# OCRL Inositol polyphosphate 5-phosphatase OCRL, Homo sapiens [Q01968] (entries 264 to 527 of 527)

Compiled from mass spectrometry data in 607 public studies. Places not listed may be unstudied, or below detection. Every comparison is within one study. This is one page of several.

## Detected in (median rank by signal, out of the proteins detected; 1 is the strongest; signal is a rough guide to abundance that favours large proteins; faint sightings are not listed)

* iPSC-derived microglia	#3200 of 6500 (1 study)
* EGI-1 cells	#3000 of 5800 (1 study)
* iPSC-derived cardiomyocyte differentiation culture	#2600 of 4400 (1 study)
* prostate cancer cells	#3900 of 9600 (1 study)
* HFF-1 cells (Homo sapiens with Human betaherpesvirus 5)	#2800 of 5100 (1 study)
* iPSC-derived myoblasts	#3000 of 5700 (1 study)
* Ewing sarcoma xenograft tumors (Homo sapiens with Mus musculus)	#3000 of 5600 (1 study)
* AC16 cells (Homo sapiens with Severe acute respiratory syndrome coronavirus 2)	#2700 of 4400 (1 study)
* enteroids	#3200 of 6300 (1 study)
* dermal fibroblasts	#3100 of 5800 (5 studies, 2800 to 3700)
* iPSC-derived astrocytes (Homo sapiens with JC polyomavirus)	#3500 of 7600 (1 study)
* synovial membrane	#3400 of 7000 (1 study)
* keratinocytes	#2700 of 4400 (2 studies, 2200 to 3100)
* A549-ACE2 cells	#3100 of 5700 (3 studies, 1300 to 3600)
* ovarian tumor	#3500 of 7300 (3 studies, 3000 to 4200)
* subcutaneous adipose tissue	#2800 of 4800 (2 studies, 2000 to 3700)
* epidermis of skin equivalent	#2500 of 3700 (1 study)
* colorectal tumor	#3200 of 6100 (3 studies, 1500 to 3800)
* IGROV1 cells	#3000 of 5200 (1 study)
* Huh7 cells	#3600 of 7500 (8 studies, middle half 3200 to 4400)
* SaOS-2 cells	#3500 of 7000 (1 study)
* HaCaT cells	#3800 of 8400 (3 studies, 2300 to 4100)
* melanoma	#3600 of 7400 (2 studies, 3100 to 4100)
* microglia	#3600 of 7200 (1 study)
* Panc 10.05 cells	#3100 of 5500 (1 study)
* OECM-1 cells	#3400 of 6700 (1 study)
* A549-ACE2 cells (Homo sapiens with Severe acute respiratory syndrome coronavirus 2)	#3200 of 5700 (3 studies, 1300 to 3300)
* temporal lobe	#2600 of 3800 (1 study)
* HPAF-II cells	#3000 of 4900 (1 study)
* Huh7 cells (Homo sapiens with SARS coronavirus)	#3400 of 6500 (1 study)
* bronchoalveolar lavage fluid	#2900 of 4600 (1 study)
* SNU-387 cells	#3400 of 6300 (2 studies, 3300 to 3500)
* induced hepatocytes	#3300 of 5900 (1 study)
* KYSE-270 cells	#3900 of 8300 (1 study)
* H4 cells	#3100 of 5100 (1 study)
* lung tumor	#3600 of 6800 (2 studies, 3300 to 3800)
* Calu-3 cells	#3700 of 7400 (2 studies, 3700 to 3800)
* A1847 cells	#2900 of 4400 (1 study)
* K562 cells	#3800 of 7700 (5 studies, 2900 to 5200)
* bladder cancer cell lines	#3000 of 4900 (1 study)
* HepG2 cells	#3800 of 7800 (11 studies, middle half 3700 to 3900)
* THP-1 cells	#3400 of 6200 (5 studies, 1500 to 3700)
* HLE-B3 cells	#3000 of 4600 (1 study)
* A673 cells	#3500 of 6300 (1 study)
* SK-N-BE(2) cells (Homo sapiens with Human alphaherpesvirus 3)	#3300 of 5600 (1 study)
* pleura	#3300 of 5500 (1 study)
* aortic smooth muscle cells	#3200 of 5300 (1 study)
* UM-UC-3 cells	#3100 of 5200 (1 study)
* HEK293A cells	#2900 of 4400 (1 study)
* HK-2 cells (Homo sapiens with Severe acute respiratory syndrome coronavirus 2)	#2900 of 4300 (1 study)
* BT-474 cells	#3400 of 5800 (4 studies, 3000 to 3700)
* HMC3 cells	#4000 of 8100 (2 studies, 3200 to 4800)
* HPNE cells	#3100 of 4900 (1 study)
* fibroblasts (Homo sapiens with Murine respirovirus)	#3800 of 7300 (1 study)
* HUVEC	#3600 of 6500 (5 studies, 2700 to 4500)
* A375 cells	#3500 of 6200 (10 studies, middle half 3000 to 3700)
* intestinal epithelial cell monolayers	#3300 of 5500 (1 study)
* AML cells	#3600 of 6600 (1 study)
* colon	#3000 of 4400 (3 studies, 2800 to 3600)
* thoracic aorta	#3700 of 6800 (1 study)
* SCC13 cells	#3000 of 4400 (1 study)
* U1 cells (Homo sapiens with Human immunodeficiency virus 1)	#3600 of 6400 (1 study)
* LM3 cells	#3300 of 5300 (1 study)
* low-grade serous ovarian carcinoma cell lines	#3300 of 5500 (1 study)
* A549-ACE2 cells (Homo sapiens with Severe acute respiratory syndrome-related coronavirus)	#3400 of 5700 (1 study)
* iPSC-derived cardiomyocytes	#3700 of 6500 (3 studies, 2900 to 4000)
* HCT116 cells	#3800 of 7200 (13 studies, middle half 2800 to 4100)
* iPSC-derived retinal pigment epithelium	#4000 of 7600 (1 study)
* neurons	#3500 of 5800 (1 study)
* skin	#3200 of 4800 (1 study)
* blood outgrowth endothelial cells	#4200 of 8300 (1 study)
* QBI-293 cells	#3800 of 7000 (1 study)
* LPS141 cells	#4200 of 8200 (1 study)
* Caco-2 cells	#3800 of 6800 (3 studies, 1900 to 4100)
* esophagus	#3500 of 5900 (2 studies, 3500 to 3600)
* SUM159PT cells	#3600 of 6000 (4 studies, 3100 to 3700)
* patient-derived tumoroids	#3800 of 6600 (1 study)
* liver endothelial cells	#4200 of 8400 (1 study)
* skin organoid epidermis	#3900 of 7100 (1 study)
* SW1990 cells	#3900 of 7000 (1 study)
* WM239A cells	#3900 of 7200 (1 study)
* cardiac endothelial cells	#4300 of 8400 (1 study)
* A431 cells	#4200 of 8000 (2 studies, 4000 to 4400)
* LS174T cells	#3600 of 6000 (1 study)
* HEK293T cells (Homo sapiens with Severe acute respiratory syndrome coronavirus 2)	#3400 of 5200 (1 study)
* transplanted colon organoids	#3800 of 6700 (1 study)
* U2OS cells	#4100 of 7500 (8 studies, middle half 3700 to 4600)
* double-positive cells	#3600 of 5800 (1 study)
* intestinal organoid monolayers (Homo sapiens with microbial community)	#3800 of 6300 (1 study)
* anterior lens capsule	#3500 of 5500 (1 study)
* HCT-15 cells	#3500 of 5400 (1 study)
* RCC4 cells	#3800 of 6300 (1 study)
* bronchial epithelial cells (Homo sapiens with Severe acute respiratory syndrome coronavirus 2)	#3500 of 5400 (1 study)
* KM12 cells	#3900 of 6700 (1 study)
* bronchial epithelial cells (Homo sapiens with Severe acute respiratory syndrome-related coronavirus)	#3600 of 5400 (1 study)
* KM12SM cells	#4000 of 6700 (1 study)
* liver metastasis	#4100 of 7000 (1 study)
* SW620 cells	#4000 of 6800 (3 studies, 3000 to 4400)
* lung endothelial cells	#4500 of 8500 (1 study)
* hESC-derived organoids	#4100 of 7200 (1 study)
* Capan-2 cells	#3400 of 4900 (1 study)
* brain endothelial cells	#4500 of 8500 (1 study)
* skin tumor	#4000 of 6500 (1 study)
* breast	#3800 of 5900 (1 study)
* NCI-H2030 cells	#4400 of 7900 (1 study)
* aortic endothelial cells	#4600 of 8600 (1 study)
* right atrium	#3600 of 5200 (1 study)
* MV4-11 cells	#4600 of 8400 (2 studies, 4400 to 4800)
* exocrine pancreas	#4100 of 6700 (1 study)
* SW1463 cells	#4700 of 8600 (1 study)
* OV231 cells	#4300 of 7200 (1 study)
* DLD-1 cells	#4500 of 7800 (4 studies, 3100 to 4600)
* mammary xenograft tumor (Homo sapiens with Mus musculus)	#4600 of 8300 (1 study)
* kidney tubulointerstitium	#4200 of 6800 (1 study)
* kidney endothelial cells	#4700 of 8500 (1 study)
* bronchial epithelial cells	#3800 of 5500 (1 study)
* iPSC-derived macrophages	#4900 of 9100 (1 study)
* KM12C cells	#4200 of 6800 (1 study)
* N/TERT-1 keratinocytes	#4300 of 6900 (1 study)
* SK-MEL-2 cells	#4700 of 8000 (1 study)
* A375R cells	#3900 of 5600 (1 study)
* jejunal enterocytes	#4100 of 6200 (1 study)
* umbilical vein endothelial cells	#4200 of 6200 (2 studies, 4100 to 4300)
* blastocyst	#4000 of 5800 (1 study)
* cardiac organoids	#4300 of 6600 (1 study)
* PEO1 cells	#4300 of 6300 (1 study)
* OPM-2 cells	#4800 of 8100 (1 study)
* metastatic pancreatic ductal adenocarcinoma tumor	#4500 of 7000 (1 study)
* jejunal enteroids	#4400 of 6700 (1 study)
* choroid plexus organoids	#4300 of 6300 (1 study)
* IMR-90 cells	#4700 of 7500 (1 study)
* articular chondrocytes	#4700 of 7200 (1 study)
* gastric cancer cell lines	#4900 of 7500 (1 study)
* BLM cells	#5000 of 7700 (1 study)
* NALM-6 cells	#5100 of 8100 (1 study)
* LP-1 cells	#5100 of 8100 (1 study)
* SU.86.86 cells	#5100 of 7900 (1 study)
* HMy2.C1R cells	#5100 of 7700 (1 study)
* endothelial colony forming cells	#5300 of 8300 (1 study)
* T-ALL cells	#5000 of 7500 (1 study)
* MM.1S cells	#5200 of 7600 (2 studies, 4800 to 5600)
* MEG-01 cells	#5100 of 7400 (1 study)
* SK-MEL-147 cells	#5400 of 8000 (1 study)

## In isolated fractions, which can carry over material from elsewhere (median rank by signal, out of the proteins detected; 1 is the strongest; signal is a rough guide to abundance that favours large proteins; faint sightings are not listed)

* fibroblasts, virions (human cytomegalovirus with Homo sapiens)	#91 of 400 (1 study)
* virions (Zaire ebolavirus with Homo sapiens)	#330 of 3300 (1 study)
* virions (Human betaherpesvirus 5 with Homo sapiens)	#260 of 1800 (1 study)
* angular gyrus, sarkosyl-insoluble fraction	#740 of 7500 (1 study)
* iPSC-derived cortical neurons, insoluble fraction	#660 of 3200 (1 study)
* fibroblasts, organelles	#1100 of 6700 (1 study)
* fibroblasts, organelles (Homo sapiens with Murine respirovirus)	#1200 of 6700 (1 study)
* cerebral cortex, synaptoneurosomes	#1200 of 5400 (1 study)
* angular gyrus, Sarkosyl-soluble fraction	#1200 of 4000 (1 study)

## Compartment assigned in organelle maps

* cytosol, including cytoskeleton	HCC827 cells, NCI-H322 cells

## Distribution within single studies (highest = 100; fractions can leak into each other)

* BT-549 cells 100, LCC2 cells 90, HCC1187 cells 82, SK-BR-3 cells 67, down to HCC1569 cells 57
* foreskin fibroblasts 100, embryoid bodies 75, induced pluripotent stem cells 50
* HT-29 cells 100, RKO cells 97, induced pluripotent stem cells 54
* G-361 cells 100, SK-MEL-1 cells 72, A375 cells 63, SH-4 cells 62, down to RPMI-7951 cells 42
* Kasumi-10 cells 100, RPMI-8402 cells 98, Jurkat cells 77, CCRF-CEM cells 77, down to HPB-ALL cells 17
* COR-L24 cells 100, TT cells 49, KYSE-270 cells 19, SU.86.86 cells 6
* HEK293T cells 100, SK-N-AS cells 45, CAL-33 cells 33, Jurkat cells 14
* HEK293T cells 100, RPE1 cells 73, U2OS cells 47, HCT116 cells 43
* SNU-182 cells 100, HLF cells 92, HLE cells 90, PLC/PRF/5 cells 83, down to HuH-6 cells 21
* NCI-H1975 cells 100, A431 cells 78, MCF7 cells 73, LPS141 cells 73, down to Jurkat cells 21
* PANC-1 cells 100, MIA PaCa-2 cells 99, HPAC cells 99, AsPC-1 cells 96, down to SW1990 cells 30
* HEK293 cells 100, LNCaP cells 61, GAMG cells 55, HepG2 cells 43, down to Jurkat cells 6
* SNU-182 cells 100, HLF cells 92, HLE cells 91, PLC/PRF/5 cells 83, down to Huh-6 cells 21
* GIN31 cells membranes 100, astrocytes membranes 60, GIN8 cells membranes 54, GIN28 cells membranes 42
* NIH:OVCAR-3 cells 100, SK-OV-3 cells 92, JHOC-5 cells 86, OVSAHO cells 82, down to ES-2 cells 26
* BT-549 cells 100, MDA-MB-231 cells 61, MCF10A cells 5
* fractions of MDA-MB-231 cells: small extracellular vesicles 100, motile vesicles 41, blebbisomes 34, large extracellular vesicles 21

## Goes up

* 22Rv1 prostate cancer cells vs benign RWPE-1 cells, both in MEM [human 22Rv1 prostate cancer cells vs human RWPE-1 benign prostate epithelial cells]: 2.4× (n=3)
* EBV infection (2 days) vs uninfected [primary B cells isolated from human peripheral blood and cultured]: 1.3× (n=3)
* EBV infection (4 days) vs uninfected [primary B cells isolated from human peripheral blood and cultured]: 1.9× (n=3)
* EBV infection (7 days) vs uninfected [primary B cells isolated from human peripheral blood and cultured]: 1.9× (n=3)
* EBV infection (14 days) vs uninfected [primary B cells isolated from human peripheral blood and cultured]: 2.1× (n=3)
* EBV infection (28 days) vs uninfected [primary B cells isolated from human peripheral blood and cultured]: 2.2× (n=3)
* BT-549 triple-negative breast cancer cells vs non-tumorigenic MCF-10A cells [human BT-549 breast cancer cells vs human MCF-10A breast epithelial cells]: 19× (n=9)
* SARS-CoV-2 infection (24 h) vs mock [human Calu-3 cells]: 1.3× (n=3)
* day 70 vs day 0 of differentiation [human cerebral organoids derived from stem cells]: 1.4× (n=4)
* cortical organoids (IDMA medium) vs undifferentiated iPSCs [10-week cortical organoids differentiated from human induced pluripotent stem cells vs human induced pluripotent stem cells (UCLiOO017-A-1 line)]: 3.2× (n=3)
* cortical organoids (BrainPhys medium) vs undifferentiated iPSCs [10-week cortical organoids differentiated from human induced pluripotent stem cells vs human induced pluripotent stem cells (UCLiOO017-A-1 line)]: 3.4× (n=3)
* FBL knockdown vs scrambled control, 96 h [cultured human cells]: 1.3× (n=3)
* rosiglitazone vs solvent control [adipocytes differentiated in culture from stromal vascular fraction cells of human subcutaneous adipose tissue]: 2.7× (n=7)
* embryoid bodies vs iPSCs [embryoid bodies differentiated from human hi12 iPSCs vs human hi12 induced pluripotent stem cells]: 1.4× (n=3)
* TM9SF2 knockdown vs non-targeting shRNA control [human H460 lung cancer cells]: 2× (n=3)
* MRPS27 knockout vs wild type [human HEK293 cells]: 1.5× (n=4)
* Ngn2-induced neurons (18 days) vs hiPSCs [human hiPSC-derived Ngn2-induced neurons vs human hiPSCs]: 4.5× (n=2)
* day 2 vs day 0 of neuronal differentiation [H9 human embryonic stem cells differentiating into induced neurons by NGN2 induction]: 1.5× (n=2)
* day 4 vs day 0 of neuronal differentiation [H9 human embryonic stem cells differentiating into induced neurons by NGN2 induction]: 1.9× (n=2)
* day 6 vs day 0 of neuronal differentiation [H9 human embryonic stem cells differentiating into induced neurons by NGN2 induction]: 2.2× (n=2)
* day 8 vs day 0 of neuronal differentiation [H9 human embryonic stem cells differentiating into induced neurons by NGN2 induction]: 2.6× (n=2); this study has 2 more such comparisons
* 9 days of differentiation vs undifferentiated iPSCs [human iPSC-derived NGN2-induced glial-free excitatory neurons (igNeurons) differentiated from iPSCs]: 4.3× (n=3)
* day 40 neurons vs undifferentiated iPSCs [human iPSC-derived NGN2-induced glial-free excitatory neurons (igNeurons) differentiated from iPSCs]: 8.2× (n=3)
* day 7 of neuronal induction vs undifferentiated iPSCs [human iPSC-derived cells carrying doxycycline-inducible NGN2, cultured feeder-free]: 2.6× (n=3)
* day 14 of neuronal induction vs undifferentiated iPSCs [human iPSC-derived cells carrying doxycycline-inducible NGN2, cultured feeder-free]: 2.6× (n=3)
* iPSC-derived endothelial cells (day 21) vs undifferentiated iPSCs [human iPSC-derived endothelial cells vs human induced pluripotent stem cells]: 1.9× (n=3)
* day 3 of neuronal differentiation vs undifferentiated iPSCs [human KOLF2.1J iPSCs differentiated into neurons in culture]: 1.7× (n=5)
* day 7 of neuronal differentiation vs undifferentiated iPSCs [human KOLF2.1J iPSCs differentiated into neurons in culture]: 2.7× (n=5)
* day 10 of neuronal differentiation vs undifferentiated iPSCs [human KOLF2.1J iPSCs differentiated into neurons in culture]: 3.3× (n=5)
* day 14 of neuronal differentiation vs undifferentiated iPSCs [human KOLF2.1J iPSCs differentiated into neurons in culture]: 3.6× (n=5); this study has 2 more such comparisons
* LNCaP prostate cancer cells vs benign RWPE-1 cells, both in MEM [human LNCaP prostate cancer cells vs human RWPE-1 benign prostate epithelial cells]: 2.6× (n=3)
* 10 nM R1881 vs ethanol vehicle [human LNCaP cells grown in charcoal-stripped serum medium]: 1.7× (n=3)
* day 15 of differentiation vs day 0, wild type [human LUHMES cells differentiated towards neurons in culture]: 5.9× (n=3)
* STARD7 shRNA knockdown vs control shRNA [human MCF7 breast cancer cells]: 1.6× (n=3)
* MDA-MB-231 triple-negative breast cancer cells vs non-tumorigenic MCF-10A cells [human MDA-MB-231 breast cancer cells vs human MCF-10A breast epithelial cells]: 12× (n=9)
* IGF1 supplementation vs none, day 3 of differentiation [primary human myotubes differentiated in culture from skeletal muscle myoblasts in serum-free medium]: 1.6× (n=4)
* day 10 vs day 1 of differentiation, without IGF1 [primary human myotubes differentiated in culture from skeletal muscle myoblasts in serum-free medium]: 1.5× (n=4)
* PC3 prostate cancer cells vs benign RWPE-1 cells, both in MEM [human PC3 prostate cancer cells vs human RWPE-1 benign prostate epithelial cells]: 3.2× (n=3)
* day 8 vs day 0 of neuronal induction, 2D culture [human ReNcell neural stem cells differentiated into neurons]: 1.3× (n=2)
* retinoic acid in 3% FBS for 6 days vs undifferentiated [human SH-SY5Y neuroblastoma cells]: 1.7× (n=3)
* EZH2 inhibitor vs DMSO [human SU-DHL-6 diffuse large B cell lymphoma cells]: 1.5× (n=4)
* MZ1-resistant vs parental [human SUM159 breast cancer cells]: 1.8× (n=4)
* CPSF6 knockdown vs non-silencing control, both at 39 °C [human U-2 OS osteosarcoma cells]: 1.5× (n=4)

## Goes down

* PRDX6 knockdown vs control siRNA [human A549 lung carcinoma cells]: quantified only in Control (n=3)
* 7 days storage vs immediate processing, citrate tube [large extracellular vesicles isolated from blood plasma of healthy adults]: 19× (n=3)
* NDUFS2 knockout vs wild type [human HEK293T cells]: 1.6× (n=3)
* MG132 vs DMSO in complete medium [human HEK293T cells]: 1.7× (n=4)
* DMAG-17 (3 days) vs untreated [proliferative early-passage human IMR90 lung fibroblasts]: 1.7× (n=3)
* day 4 of differentiation vs day 0 iPSCs [human Ff-I01 iPSCs differentiated into hepatocyte-like cells in 2D culture]: 1.8× (n=2)
* day 7 of differentiation vs day 0 iPSCs [human Ff-I01 iPSCs differentiated into hepatocyte-like cells in 2D culture]: 2.3× (n=3)
* day 9 of differentiation vs day 0 iPSCs [human Ff-I01 iPSCs differentiated into hepatocyte-like cells in 2D culture]: 1.7× (n=3)
* day 11 of differentiation vs day 0 iPSCs [human Ff-I01 iPSCs differentiated into hepatocyte-like cells in 2D culture]: 1.6× (n=3)
* day 13 of differentiation vs day 0 iPSCs [human Ff-I01 iPSCs differentiated into hepatocyte-like cells in 2D culture]: 1.4× (n=3)
* chronic BRAF-inhibitor resistant vs parental, both DMSO-treated [human K029A melanoma cells]: 1.4× (n=3)
* differentiation day 4 (96 h) vs proliferating myoblasts (day -1) [immortalized human KM155C25 skeletal muscle satellite cells]: 1.3× (n=3)
* 10 µM TCBPA vs DMSO (8 days) [in vitro differentiated human SGBS adipocytes]: 1.6× (n=4)

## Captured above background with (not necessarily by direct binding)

* mycBirA*-Rab25 vs mycBirA* alone [streptavidin pull-downs from human A2780 ovarian cancer cells expressing mycBirA*]: quantified only in Rab25 (n=4)
* biotin labeling vs no biotin, both after bafilomycin A1 pretreatment [streptavidin pull-downs from human cells expressing miniTurbo-OPTN-GFP]: 13× (n=4)
* ADAR1 p110 EAA mutant bait vs GFP control bait, no interferon [tagged-bait pull-downs from human Flp-In T-REx 293 cells]: quantified only in p110 EAA untreated (n=3)
* ADAR1 p150 EAA mutant bait vs GFP control bait, no interferon [tagged-bait pull-downs from human Flp-In T-REx 293 cells]: quantified only in p150 EAA untreated (n=3)
* TurboID-PARP7 pull-down vs parental cells without TurboID [streptavidin pull-downs of biotinylated proteins from human HAP1 cells]: 21× (n=3)
* BirA*-FLAG-HDLBP induced (doxycycline) vs uninduced, both with biotin [streptavidin pull-downs of biotinylated proteins from human HEK293 Flp-In T-REx cells carrying BirA*-FLAG-HDLBP]: quantified only in HDLBP BioID (n=2)
* RNPS1 C-terminal deletion-TurboID vs NLS-TurboID control [streptavidin pull-downs of biotinylated proteins from human HEK293 Flp-In T-REx cells expressing FLAG-TurboID constructs]: quantified only in RNPS1 DelC (n=4)
* RNPS1 RRM-TurboID vs NLS-TurboID control [streptavidin pull-downs of biotinylated proteins from human HEK293 Flp-In T-REx cells expressing FLAG-TurboID constructs]: quantified only in RNPS1 RRM (n=4)
* SLC4A4 pull-down vs GFP alone [StrepTactin pull-downs from doxycycline-induced human HEK 293 cells overexpressing a Strep-HA-tagged bait]: quantified only in SLC4A4 (n=2)
* TurboID-TMEM192 vs cytosolic TurboID-NES, both after starvation and replenishment [streptavidin pull-downs of biotinylated proteins from human Flp-In T-REx 293 cells expressing TurboID fusions]: 4.5× (n=3)
* TwinStrep-AMPK alpha1 pull-down vs vector control pull-down [Strep affinity pull-downs from human HEK293T cells]: 4.7× (n=3)
* miniTurbo-CSNK1G1 (30 min biotin) vs miniTurbo-V5 alone (60 min biotin) [streptavidin pull-downs from human HEK293T cells]: quantified only in CK1γ1 bait (n=3)
* miniTurbo-CSNK1G3 (30 min biotin) vs miniTurbo-V5 alone (60 min biotin) [streptavidin pull-downs from human HEK293T cells]: quantified only in CK1γ3 bait (n=3)
* TRMT112-BirA* pull-down vs BirA* alone [BioID streptavidin pull-downs from human HEK293T cells]: 2.6× (n=5)
* TurboID::SQSTM1 pull-down vs TurboID alone [streptavidin pull-downs of biotinylated proteins from human HEK-293T cells transduced with lentiviral constructs]: 18× (n=4)
* BioID2-LRRK2 pull-down vs BioID2 tag alone [BioID2 streptavidin pull-downs from human HEK293T cells]: 10× (n=9)
* EPHA2-BirA*-FLAG BioID vs YFP-BirA*-FLAG control [streptavidin pull-downs from human HEK293 T-REx cells expressing BirA*-FLAG fusions, induced with tetracycline and treated with biotin]: 5.3× (n=3)
* AS25 monobody pull-down vs HA4 Y87A control monobody pull-down [streptavidin pull-downs with biotinylated monobodies from human K562 cell lysate]: quantified only in AS25 (n=3)
* APH1A-miniTurbo pull-down vs GFP-miniTurbo, both DMSO [streptavidin pull-downs of miniTurbo proximity labelling in human KBM7 cells]: 2.3× (n=3)
* IFNAR1-TurboID vs Lyn11-GFP-TurboID, no IFN-α2 [streptavidin pull-downs of biotinylated proteins from human MRC-5/hTERT lung fibroblasts expressing TurboID fusions]: 2.3× (n=2)
* MX2-TurboID fusion vs TurboID released from MX2 (T2A control), no interferon [streptavidin pull-downs of biotinylated proteins from human U87-MG cells expressing doxycycline-induced MX2 constructs with TurboID]: 2× (n=4)
* Rab3b-APEX2 pull-down vs NES-APEX2 pull-down [streptavidin pull-downs of biotinylated proteins from human umbilical vein endothelial cells (HUVEC)]: 2.4× (n=3)

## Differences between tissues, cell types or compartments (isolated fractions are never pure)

* primary adipocytes vs stromal vascular fraction [Homo sapiens]: 1.9× higher (n=7)
* isolated cerebral vessels vs bulk cortical tissue [cortical brain tissue of healthy adult humans]: 2.7× lower (n=4)
* fibroblasts vs iPSCs [Homo sapiens]: 1.9× higher (n=3)
* foreskin fibroblasts vs H9 embryonic stem cells [Homo sapiens]: 1.4× higher (n=3)
* nuclear vs cytoplasmic fraction, mock-infected [Homo sapiens foreskin fibroblasts]: 2.4× lower (n=3)
* HepG2 cells vs PH5CH hepatocytes [Homo sapiens]: 2.5× lower (n=3)
* HT-29 cells vs iPSCs [Homo sapiens]: 1.9× higher (n=3)
* HUVECs vs iPSCs [Homo sapiens]: 2.1× higher (n=3)
* hiPS cells vs HEK293 cells, both carrying inducible KRAB-dCas9 [Homo sapiens]: 6.5× lower (n=3)
* neurites vs somata, wild-type ZNF804A [Homo sapiens iPSC-derived cortical neurons]: 1.6× higher (n=5)
* MoVes vs small EVs [extracellular vesicles from human MDA-MB-231 breast cancer cells]: 2.3× lower (n=3)
* islets vs exocrine tissue, non-pregnant [Homo sapiens]: 3.2× higher (n=6)
* RKO cells vs iPSCs [Homo sapiens]: 1.8× higher (n=3)
* whole adipose tissue vs stromal vascular fraction [Homo sapiens]: 2.1× higher (n=7)

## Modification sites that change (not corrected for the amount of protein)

* S709 phosphorylation (Q01968): okadaic acid vs untreated [human retinal pigment epithelial cells]: 5.5× higher (n=3)
* T405 phosphorylation (Q01968): 10% serum (10 min) vs untreated [human cardiac myocytes (HCM) in culture]: 1.7× lower (n=4)